Title: Glycyl-proline

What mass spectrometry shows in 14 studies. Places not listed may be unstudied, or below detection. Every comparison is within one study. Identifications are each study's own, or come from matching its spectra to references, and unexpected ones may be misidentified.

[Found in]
• blood plasma (Homo sapiens) — 2 studies
• feces (Homo sapiens) — 2 studies
• duodenum (Canis lupus familiaris) — 1 study
• ileum (Canis lupus familiaris) — 1 study
• colon (Canis lupus familiaris) — 1 study
• rectum (Canis lupus familiaris) — 1 study
• cultured cells (Eggerthella lenta) — 1 study
• fruit (Eriobotrya japonica) — 1 study
• cultured cells (Fusobacterium nucleatum) — 1 study
• feces (Homo sapiens with microbial community) — 1 study
• urine (Homo sapiens) — 1 study
• blood plasma (Mus musculus) — 1 study
• Fh1fl/fl cells (Mus musculus) — 1 study
• Fh1-/- cells (Mus musculus) — 1 study
• cecal contents (Mus musculus) — 1 study
• cecal contents (Mus musculus with Eggerthella lenta) — 1 study
• large intestine contents (Mus musculus) — 1 study
• large intestine contents (Mus musculus with Eggerthella lenta) — 1 study
• small intestine contents (Mus musculus) — 1 study
• small intestine contents (Mus musculus with Eggerthella lenta) — 1 study
• brain (Rattus norvegicus) — 1 study
• cultured cells (Veillonella parvula) — 1 study
• small intestine lumen (microbial community with Homo sapiens) — 1 study
• stool (microbial community with Homo sapiens) — 1 study
• feces (microbial community with Homo sapiens) — 1 study

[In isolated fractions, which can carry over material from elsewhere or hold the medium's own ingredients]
• cultured cells, culture medium (Veillonella parvula) — 1 study

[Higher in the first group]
• blood plasma of adult humans; convalescent COVID-19 with sustained antibodies vs healthy: 3.3-fold (n=17)
• blood plasma of adult humans; convalescent COVID-19 with rapidly faded antibodies vs healthy: 5.1-fold (n=30)

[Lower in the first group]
• feces of infants and young children; age 2 months vs birth: 2.8-fold (n=40)